**Proteins in human quadriceps muscle biopsies from individuals without EHLMRS (1 to 335 of 1343)**

Surgically removed quadriceps muscle from people without epilepsy, hearing loss and mental retardation syndrome (EHLMRS) was lysed whole and analysed by label-free data-independent mass spectrometry. These biopsies served as the reference for a child with EHLMRS caused by SPATA5 variants, a syndrome in which muscle mitochondrial pathology has been described. A whole biopsy contains myofibres along with blood, connective tissue and other cell types.

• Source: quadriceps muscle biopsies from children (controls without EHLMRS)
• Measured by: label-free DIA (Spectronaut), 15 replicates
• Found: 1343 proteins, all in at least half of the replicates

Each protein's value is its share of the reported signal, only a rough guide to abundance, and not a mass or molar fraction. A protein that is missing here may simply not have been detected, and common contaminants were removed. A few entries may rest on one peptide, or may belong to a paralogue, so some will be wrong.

Gene	Protein name	Amount (%)	Found in
ACTA1	Actin, alpha skeletal muscle	26	15/15
HBB	Hemoglobin subunit beta	7.9	15/15
HBA1	Hemoglobin subunit alpha	3.5	15/15
MYL11	Myosin regulatory light chain 11	2.7	15/15
MYH1	Myosin-1	2.7	15/15
CKM	Creatine kinase M-type	2.5	15/15
CA3	Carbonic anhydrase 3	2.2	15/15
MYL1	Myosin light chain 1/3, skeletal muscle isoform	1.9	15/15
MYH7	Myosin-7	1.8	15/15
GAPDH	Glyceraldehyde-3-phosphate dehydrogenase	1.8	15/15
ALB	Albumin	1.8	15/15
MYH2	Myosin-2	1.3	15/15
TPM2	Tropomyosin beta chain	1.3	15/15
PKM	Pyruvate kinase PKM	1.1	15/15
MB	Myoglobin	0.91	15/15
TPM3	Tropomyosin alpha-3 chain	0.76	15/15
ALDOA	Fructose-bisphosphate aldolase A	0.73	15/15
FHL1	Four and a half LIM domains protein 1	0.69	15/15
TNNT1	Troponin T, slow skeletal muscle	0.67	15/15
MYH8	Myosin-8	0.67	15/15
PYGM	Glycogen phosphorylase, muscle form	0.66	15/15
MYL3	Myosin light chain 3	0.65	15/15
TPM1	Tropomyosin alpha-1 chain	0.65	15/15
TNNT3	Troponin T, fast skeletal muscle	0.61	15/15
MYL4	Myosin light chain 4	0.54	15/15
MYBPC1	Myosin-binding protein C, slow-type	0.54	15/15
MYH4	Myosin-4	0.53	15/15
ACTN2	Alpha-actinin-2	0.51	15/15
ATP2A1	Sarcoplasmic/endoplasmic reticulum calcium ATPase 1	0.43	15/15
LDHA	L-lactate dehydrogenase A chain	0.43	15/15
HBD	Hemoglobin subunit delta	0.43	15/15
NEB	Nebulin	0.38	15/15
MYL2	Myosin regulatory light chain 2, ventricular/cardiac muscle isoform	0.38	15/15
AK1	Adenylate kinase isoenzyme 1	0.37	15/15
H4C1	Histone H4	0.37	15/15
SLC25A4	ADP/ATP translocase 1	0.34	15/15
H2AC4/H2AC25/H2AC6	Histone H2A type 1-B/E	0.32	15/15
MYH3	Myosin-3	0.32	15/15
ATP5F1A	ATP synthase F(1) complex subunit alpha, mitochondrial	0.3	15/15
ENO3	Beta-enolase	0.29	15/15
SLC25A5	ADP/ATP translocase 2	0.28	15/15
TTN	Titin	0.27	15/15
FLNC	Filamin-C	0.27	15/15
ACTG2	Actin, gamma-enteric smooth muscle	0.26	15/15
HSPB1	Heat shock protein beta-1	0.26	15/15
FABP3	Fatty acid-binding protein, heart	0.25	15/15
PYGL	Glycogen phosphorylase, liver form	0.25	15/15
MYH6	Myosin-6	0.24	15/15
CASQ1	Calsequestrin-1	0.23	15/15
TNNI2	Troponin I, fast skeletal muscle	0.23	15/15
IFI16/PYHIN1	Gamma-interferon-inducible protein 16	0.23	11/15
PGAM1	Phosphoglycerate mutase 1	0.23	15/15
DES	Desmin	0.22	15/15
ATP5F1B	ATP synthase F(1) complex subunit beta, mitochondrial	0.21	15/15
CKMT2	Creatine kinase S-type, mitochondrial	0.19	15/15
EEF1A1/EEF1A1P5	Elongation factor 1-alpha 1	0.19	15/15
TNNI1	Troponin I, slow skeletal muscle	0.18	15/15
IGHG1	Immunoglobulin heavy constant gamma 1	0.18	15/15
TPI1	Triosephosphate isomerase	0.18	15/15
MYOZ1	Myozenin-1	0.17	15/15
CRYAB	Alpha-crystallin B chain	0.17	15/15
MYOM1	Myomesin-1	0.17	15/15
H2BC5/H2BC4/H2BC18/…	Histone H2B type 1-D	0.16	15/15
VIM	Vimentin	0.16	15/15
DCN	Decorin	0.16	15/15
MYOM2	Myomesin-2	0.16	15/15
PRDX6	Peroxiredoxin-6	0.16	15/15
CSE1L	Exportin-2	0.15	15/15
H3C15	Histone H3.2	0.15	15/15
MYOT	Myotilin	0.15	15/15
ATP2A2	Sarcoplasmic/endoplasmic reticulum calcium ATPase 2	0.14	15/15
GOT1	Aspartate aminotransferase, cytoplasmic	0.13	15/15
PGK1	Phosphoglycerate kinase 1	0.13	15/15
PRDX1	Peroxiredoxin-1	0.13	15/15
VDAC1	Non-selective voltage-gated ion channel VDAC1	0.13	15/15
PGM1	Phosphoglucomutase-1	0.12	15/15
TNNC1	Troponin C, slow skeletal and cardiac muscles	0.12	15/15
HSPH1	Heat shock protein 105 kDa	0.12	15/15
CARNS1	Carnosine synthase 1	0.11	15/15
TNNC2	Troponin C, skeletal muscle	0.11	15/15
LDB3	LIM domain-binding protein 3	0.11	15/15
CKB	Creatine kinase B-type	0.11	15/15
MT-CO2	Cytochrome c oxidase subunit 2	0.11	15/15
HSPB6	Heat shock protein beta-6	0.1	15/15
MDH2	Malate dehydrogenase, mitochondrial	0.1	15/15
PRDX2	Peroxiredoxin-2	0.1	15/15
UBB/UBC/RPS27A/…	Polyubiquitin-B	0.1	15/15
GOT2	Aspartate aminotransferase, mitochondrial	0.1	15/15
LGALS1	Galectin-1	0.084	15/15
PDLIM5	PDZ and LIM domain protein 5	0.084	15/15
ACTB/ACTG1	Actin, cytoplasmic 1	0.083	15/15
PEBP1	Phosphatidylethanolamine-binding protein 1	0.081	15/15
ACAT1	Acetyl-CoA acetyltransferase, mitochondrial	0.081	15/15
EARS2	Nondiscriminating glutamyl-tRNA synthetase EARS2, mitochondrial	0.076	9/15
HSPA1A/HSPA1B	Heat shock 70 kDa protein 1A	0.075	15/15
OGN	Mimecan	0.075	15/15
PDLIM3	PDZ and LIM domain protein 3	0.075	15/15
KIAA0753	Protein moonraker	0.074	15/15
PARK7	Parkinson disease protein 7	0.074	15/15
MYH14	Myosin-14	0.073	11/15
VPS35L	VPS35 endosomal protein-sorting factor-like	0.072	14/15
PGAM2	Phosphoglycerate mutase 2	0.069	15/15
PYGB	Glycogen phosphorylase, brain form	0.066	15/15
AGL	Glycogen debranching enzyme	0.065	15/15
CFL2	Cofilin-2	0.065	15/15
COX4I1	Cytochrome c oxidase subunit 4 isoform 1, mitochondrial	0.064	15/15
IGHG2	Immunoglobulin heavy constant gamma 2	0.063	15/15
COL6A3	Collagen alpha-3(VI) chain	0.063	15/15
COX6C	Cytochrome c oxidase subunit 6C	0.063	15/15
COL6A2	Collagen alpha-2(VI) chain	0.062	15/15
AKR1B1	Aldo-keto reductase family 1 member B1	0.062	15/15
PFKM	ATP-dependent 6-phosphofructokinase, muscle type	0.06	15/15
APOBEC2	C->U-editing enzyme APOBEC-2	0.06	15/15
FLNA	Filamin-A	0.06	15/15
CA1	Carbonic anhydrase 1	0.059	15/15
HSPA2	Heat shock-related 70 kDa protein 2	0.057	15/15
HADHB	Trifunctional enzyme subunit beta, mitochondrial	0.056	15/15
PDHA1	Pyruvate dehydrogenase E1 component subunit alpha, somatic form, mitochondrial	0.056	15/15
H1-5	Histone H1.5	0.056	13/15
TF	Serotransferrin	0.056	15/15
MDH1	Malate dehydrogenase, cytoplasmic	0.054	15/15
H1-1	Histone H1.1	0.054	14/15
IDH2	Isocitrate dehydrogenase [NADP], mitochondrial	0.054	15/15
LUM	Lumican	0.053	15/15
DKC1	H/ACA ribonucleoprotein complex subunit DKC1	0.053	13/15
H1-2	Histone H1.2	0.052	15/15
LDHB	L-lactate dehydrogenase B chain	0.052	15/15
ANXA6	Annexin A6	0.052	15/15
HSP90AB1	Heat shock protein HSP 90-beta	0.052	15/15
VDAC3	Non-selective voltage-gated ion channel VDAC3	0.052	15/15
PMP2	Myelin P2 protein	0.051	15/15
GPD1	Glycerol-3-phosphate dehydrogenase [NAD(+)], cytoplasmic	0.051	15/15
ATP5PO	ATP synthase peripheral stalk subunit OSCP, mitochondrial	0.05	15/15
CS	Citrate synthase, mitochondrial	0.05	15/15
PADI2	Protein-arginine deiminase type-2	0.05	15/15
ACTN3	Alpha-actinin-3	0.049	11/15
COX7A1	Cytochrome c oxidase subunit 7A1, mitochondrial	0.048	13/15
ATP5MF	ATP synthase F(0) complex subunit f, mitochondrial	0.048	15/15
ACADVL	Very long-chain specific acyl-CoA dehydrogenase, mitochondrial	0.047	15/15
GPI	Glucose-6-phosphate isomerase	0.047	15/15
HSPA8	Heat shock cognate 71 kDa protein	0.047	15/15
SOD2	Superoxide dismutase [Mn], mitochondrial	0.046	15/15
FHL3	Four and a half LIM domains protein 3	0.046	15/15
COL6A1	Collagen alpha-1(VI) chain	0.046	15/15
UGP2	UTP--glucose-1-phosphate uridylyltransferase	0.046	15/15
VDAC2	Non-selective voltage-gated ion channel VDAC2	0.046	15/15
NIPSNAP2	Protein NipSnap homolog 2	0.046	15/15
ENO1	Alpha-enolase	0.045	15/15
RCN1	Reticulocalbin-1	0.045	15/15
TRIM4	E3 ubiquitin-protein ligase TRIM4	0.044	15/15
TUBB4B	Tubulin beta-4B chain	0.044	15/15
ACO2	Aconitate hydratase, mitochondrial	0.043	15/15
MYOM3	Myomesin-3	0.043	15/15
IGKC	Immunoglobulin kappa constant	0.042	15/15
HBE1	Hemoglobin subunit epsilon	0.042	10/15
KLHL41	Kelch-like protein 41	0.042	15/15
CYB5R1	NADH-cytochrome b5 reductase 1	0.041	15/15
AAMDC	Mth938 domain-containing protein	0.04	15/15
CA2	Carbonic anhydrase 2	0.04	15/15
EEF1A2	Elongation factor 1-alpha 2	0.04	15/15
H2BC17/H2BC3/H2BC21/…	Histone H2B type 1-O	0.04	15/15
CYCS	Cytochrome c	0.039	15/15
GYG1	Glycogenin-1	0.039	15/15
PRKDC	DNA-dependent protein kinase catalytic subunit	0.039	15/15
SLC25A12	Electrogenic aspartate/glutamate antiporter SLC25A12, mitochondrial	0.038	15/15
ACYP2	Acylphosphatase-2	0.037	15/15
UQCRC1	Cytochrome b-c1 complex subunit 1, mitochondrial	0.037	15/15
FKBP1A	Peptidyl-prolyl cis-trans isomerase FKBP1A	0.036	15/15
ERC1	ELKS/Rab6-interacting/CAST family member 1	0.035	12/15
SLC25A3	Solute carrier family 25 member 3	0.035	15/15
APOA1	Apolipoprotein A-I	0.035	15/15
PRDX3	Thioredoxin-dependent peroxide reductase, mitochondrial	0.034	15/15
SERPINA1	Alpha-1-antitrypsin	0.034	15/15
SLC25A11	Mitochondrial 2-oxoglutarate/malate carrier protein	0.033	15/15
HP	Haptoglobin	0.032	15/15
SYPL2	Synaptophysin-like protein 2	0.032	15/15
ACADM	Medium-chain specific acyl-CoA dehydrogenase, mitochondrial	0.032	15/15
FGB	Fibrinogen beta chain	0.032	15/15
ESD	S-formylglutathione hydrolase	0.032	15/15
PDHB	Pyruvate dehydrogenase E1 component subunit beta, mitochondrial	0.032	15/15
FABP4	Fatty acid-binding protein, adipocyte	0.031	15/15
PLN	Phospholamban	0.031	15/15
NNT	NAD(P) transhydrogenase, mitochondrial	0.031	15/15
ATP5F1C	ATP synthase F(1) complex subunit gamma, mitochondrial	0.03	15/15
SVIL	Supervillin	0.03	15/15
NGRN	Neugrin	0.03	11/15
IGLC2/IGLC3	Immunoglobulin lambda constant 2	0.03	15/15
ATP5MG	ATP synthase F(0) complex subunit g, mitochondrial	0.03	15/15
HSPB7	Heat shock protein beta-7	0.029	15/15
PDLIM7	PDZ and LIM domain protein 7	0.029	15/15
COX5B	Cytochrome c oxidase subunit 5B, mitochondrial	0.029	15/15
RTN2	Reticulon-2	0.029	15/15
HADHA	Trifunctional enzyme subunit alpha, mitochondrial	0.028	15/15
FBP2	Fructose-1,6-bisphosphatase isozyme 2	0.028	15/15
BIN1	Myc box-dependent-interacting protein 1	0.028	15/15
H1-0	Histone H1.0	0.028	15/15
IGHA1	Immunoglobulin heavy constant alpha 1	0.028	15/15
TUBA4A	Tubulin alpha-4A chain	0.028	15/15
PFKL	ATP-dependent 6-phosphofructokinase, liver type	0.028	14/15
CASQ2	Calsequestrin-2	0.027	15/15
TCAP	Telethonin	0.027	15/15
MYL6B	Myosin light chain 6B	0.027	15/15
DLST	Dihydrolipoyllysine-residue succinyltransferase component of 2-oxoglutarate dehydrogenase complex, mitochondrial	0.027	15/15
TMOD4	Tropomodulin-4	0.027	15/15
COX7C	Cytochrome c oxidase subunit 7C, mitochondrial	0.026	13/15
IGHA2	Immunoglobulin heavy constant alpha 2	0.026	13/15
UQCR10	Cytochrome b-c1 complex subunit 9	0.026	15/15
MXRA5	Matrix-remodeling-associated protein 5	0.026	13/15
COL1A2	Collagen alpha-2(I) chain	0.026	15/15
YWHAG	14-3-3 protein gamma	0.026	15/15
ANXA2	Annexin A2	0.025	15/15
DPYD	Dihydropyrimidine dehydrogenase [NADP(+)]	0.025	13/15
GYS1	Glycogen [starch] synthase, muscle	0.025	15/15
TRIM72	Tripartite motif-containing protein 72	0.024	15/15
UBE2V1	Ubiquitin-conjugating enzyme E2 variant 1	0.024	15/15
UQCRC2	Cytochrome b-c1 complex subunit 2, mitochondrial	0.024	15/15
NDUFA4	Cytochrome c oxidase subunit NDUFA4	0.024	15/15
EIF3E	Eukaryotic translation initiation factor 3 subunit E	0.024	8/15
SYNM	Synemin	0.023	15/15
UQCRFS1	Cytochrome b-c1 complex subunit Rieske, mitochondrial	0.023	15/15
ATP5F1D	ATP synthase F(1) complex subunit delta, mitochondrial	0.023	15/15
CYC1	Cytochrome c1, heme protein, mitochondrial	0.023	15/15
ATP5ME	ATP synthase F(0) complex subunit e, mitochondrial	0.023	15/15
MT-ATP6	ATP synthase F(0) complex subunit a	0.023	15/15
CALM1/CALM2/CALM3	Calmodulin-1	0.023	15/15
MYOZ2	Myozenin-2	0.023	15/15
ECH1	Delta(3,5)-Delta(2,4)-dienoyl-CoA isomerase, mitochondrial	0.022	15/15
LMNA	Prelamin-A/C	0.022	15/15
MT-CYB	Cytochrome b	0.022	15/15
RYR1	Ryanodine receptor 1	0.022	15/15
COX6B1	Cytochrome c oxidase subunit 6B1	0.022	15/15
EEF2	Elongation factor 2	0.022	15/15
EFTUD2	116 kDa U5 small nuclear ribonucleoprotein component	0.021	15/15
COL1A1	Collagen alpha-1(I) chain	0.021	15/15
DECR1	2,4-dienoyl-CoA reductase [(3E)-enoyl-CoA-producing], mitochondrial	0.021	15/15
FBN1	Fibrillin-1	0.021	15/15
SDHB	Succinate dehydrogenase [ubiquinone] iron-sulfur subunit, mitochondrial	0.021	15/15
UTP3	Something about silencing protein 10	0.02	15/15
UQCRB	Cytochrome b-c1 complex subunit 7	0.02	15/15
FGG	Fibrinogen gamma chain	0.02	15/15
NDUFB10	NADH dehydrogenase [ubiquinone] 1 beta subcomplex subunit 10	0.02	15/15
NME2	Nucleoside diphosphate kinase B	0.02	15/15
ATP5F1E/ATP5F1EP2	ATP synthase F(1) complex subunit epsilon, mitochondrial	0.019	15/15
CAPZA2	F-actin-capping protein subunit alpha-2	0.019	15/15
HADH	Hydroxyacyl-coenzyme A dehydrogenase, mitochondrial	0.019	15/15
ALDOC	Fructose-bisphosphate aldolase C	0.019	15/15
TUBA1A	Tubulin alpha-1A chain	0.019	15/15
HOOK3	Protein Hook homolog 3	0.019	15/15
DLAT	Dihydrolipoyllysine-residue acetyltransferase component of pyruvate dehydrogenase complex, mitochondrial	0.019	15/15
ATP5PD	ATP synthase peripheral stalk subunit d, mitochondrial	0.019	15/15
MGST3	Glutathione S-transferase 3, mitochondrial	0.019	15/15
NDUFS7	NADH dehydrogenase [ubiquinone] iron-sulfur protein 7, mitochondrial	0.018	15/15
UFM1	Ubiquitin-fold modifier 1	0.018	12/15
ANXA5	Annexin A5	0.018	15/15
GLO1	Lactoylglutathione lyase	0.018	15/15
PLEC	Plectin	0.018	15/15
CAPZB	F-actin-capping protein subunit beta	0.017	15/15
GSTO1	Glutathione S-transferase omega-1	0.017	15/15
GPD1L	Glycerol-3-phosphate dehydrogenase 1-like protein	0.017	15/15
C3	Complement C3	0.017	15/15
CMBL	Carboxymethylenebutenolidase homolog	0.017	15/15
GATAD2A/GATAD2B	Transcriptional repressor p66-alpha	0.017	15/15
NDUFV1	NADH dehydrogenase [ubiquinone] flavoprotein 1, mitochondrial	0.017	15/15
NDUFA9	NADH dehydrogenase [ubiquinone] 1 alpha subcomplex subunit 9, mitochondrial	0.017	15/15
LRRC20	Leucine-rich repeat-containing protein 20	0.016	15/15
HPX	Hemopexin	0.016	15/15
ECHS1	Enoyl-CoA hydratase, mitochondrial	0.016	15/15
ACSL1	Long-chain-fatty-acid--CoA ligase 1	0.016	15/15
TUBB6	Tubulin beta-6 chain	0.016	15/15
MGST2	Microsomal glutathione S-transferase 2	0.016	13/15
GSTM2	Glutathione S-transferase Mu 2	0.016	15/15
ACOT1	Acyl-coenzyme A thioesterase 1	0.016	15/15
SELENBP1	Methanethiol oxidase	0.016	15/15
RDX	Radixin	0.016	15/15
HAUS6	HAUS augmin-like complex subunit 6	0.016	15/15
COL3A1	Collagen alpha-1(III) chain	0.016	14/15
FKBP3	Peptidyl-prolyl cis-trans isomerase FKBP3	0.015	15/15
NDUFB4	NADH dehydrogenase [ubiquinone] 1 beta subcomplex subunit 4	0.015	15/15
OGDH	2-oxoglutarate dehydrogenase complex component E1	0.015	15/15
QDPR	Dihydropteridine reductase	0.015	15/15
UBE2N	Ubiquitin-conjugating enzyme E2 N	0.015	15/15
UQCR11	Cytochrome b-c1 complex subunit 10	0.015	14/15
MACROH2A1	Core histone macro-H2A.1	0.015	15/15
NDRG2	Protein NDRG2	0.014	15/15
SLC4A1	Band 3 anion transport protein	0.014	15/15
ATP5PB	ATP synthase peripheral stalk subunit b, mitochondrial	0.014	15/15
PFN1	Profilin-1	0.014	15/15
COX8A	Cytochrome c oxidase subunit 8A, mitochondrial	0.014	15/15
ETFB	Electron transfer flavoprotein subunit beta	0.014	15/15
SUCLA2	Succinate--CoA ligase [ADP-forming] subunit beta, mitochondrial	0.014	15/15
A2M	Alpha-2-macroglobulin	0.014	15/15
HAGH	Hydroxyacylglutathione hydrolase, mitochondrial	0.014	15/15
DLD	Dihydrolipoyl dehydrogenase, mitochondrial	0.014	15/15
HSPE1	10 kDa heat shock protein, mitochondrial	0.014	15/15
WDR1	WD repeat-containing protein 1	0.014	15/15
ARL6IP5	PRA1 family protein 3	0.014	15/15
SRL	Sarcalumenin	0.014	15/15
UQCRQ	Cytochrome b-c1 complex subunit 8	0.014	15/15
SYNPO2	Synaptopodin-2	0.014	15/15
COQ8A	Atypical kinase COQ8A, mitochondrial	0.014	15/15
TMEM109	Voltage-gated monoatomic cation channel TMEM109	0.014	15/15
FABP5	Fatty acid-binding protein 5	0.014	15/15
HINT1	Adenosine 5'-monophosphoramidase HINT1	0.014	15/15
BLVRB	Flavin reductase (NADPH)	0.013	15/15
PRELP	Prolargin	0.013	15/15
ASPN	Asporin	0.013	15/15
PHB2	Prohibitin-2	0.013	15/15
YWHAB	14-3-3 protein beta/alpha	0.013	15/15
NDUFA8	NADH dehydrogenase [ubiquinone] 1 alpha subcomplex subunit 8	0.013	15/15
FH	Fumarate hydratase, mitochondrial	0.013	15/15
IGHM	Immunoglobulin heavy constant mu	0.013	15/15
TUFM	Elongation factor Tu, mitochondrial	0.013	15/15
CAP2	Adenylyl cyclase-associated protein 2	0.012	15/15
LMCD1	LIM and cysteine-rich domains protein 1	0.012	15/15
KLHL40	Kelch-like protein 40	0.012	15/15
ALDH9A1	4-trimethylaminobutyraldehyde dehydrogenase	0.012	15/15
PPIA	Peptidyl-prolyl cis-trans isomerase A	0.012	15/15
NPEPPS	Puromycin-sensitive aminopeptidase	0.012	15/15
AK3	GTP:AMP phosphotransferase AK3, mitochondrial	0.012	15/15
GSTP1	Glutathione S-transferase P	0.012	15/15
HSPB8	Heat shock protein beta-8	0.012	14/15
SH3BGR	SH3 domain-binding glutamic acid-rich protein	0.012	15/15
GSN	Gelsolin	0.012	15/15
MYOZ3	Myozenin-3	0.012	15/15
NDUFB1	NADH dehydrogenase [ubiquinone] 1 beta subcomplex subunit 1	0.012	15/15
FGA	Fibrinogen alpha chain	0.011	15/15
CSTB	Cystatin-B	0.011	15/15
IGKV3-15	Immunoglobulin kappa variable 3-15	0.011	9/15
ATP5MK	ATP synthase F(0) complex subunit k, mitochondrial	0.011	15/15
ATP5MC1/ATP5MC3/ATP5MC2	ATP synthase F(0) complex subunit C1, mitochondrial	0.011	14/15
TUBB	Tubulin beta chain	0.011	15/15
SDHA	Succinate dehydrogenase [ubiquinone] flavoprotein subunit, mitochondrial	0.011	15/15
RNH1	Ribonuclease inhibitor	0.011	15/15
HRC	Sarcoplasmic reticulum histidine-rich calcium-binding protein	0.011	15/15
MACROD1	ADP-ribose glycohydrolase MACROD1	0.011	15/15

Sarcomeric proteins dominate, led by skeletal alpha-actin, with several myosin heavy and light chains, tropomyosins and troponins, alongside the energy-buffering and glycolytic enzymes creatine kinase M, GAPDH, pyruvate kinase and aldolase. Hemoglobin chains and albumin rank high because the biopsy carries blood. Both slow (MYH7, TNNT1) and fast (MYH1, MYH2, TNNT3) fibre isoforms appear, as expected for a mixed-fibre limb muscle.